== Uncharacterized protein (PF3D7_1327900) in Plasmodium falciparum [A0A143ZX69] ==

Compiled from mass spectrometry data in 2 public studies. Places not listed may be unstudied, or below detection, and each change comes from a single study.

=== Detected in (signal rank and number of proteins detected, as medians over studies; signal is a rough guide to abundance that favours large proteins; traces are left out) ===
- stage V gametocytes: rank 1500 of 2300 (1 study)

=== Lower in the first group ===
- DPL deletion vs wild type, day 9 [Plasmodium falciparum IGP2 gametocytes in cultured human red blood cells]: 3.5x (n=4)
- DPL deletion vs wild type, day 12 [Plasmodium falciparum IGP2 gametocytes in cultured human red blood cells]: 3.2x (n=4)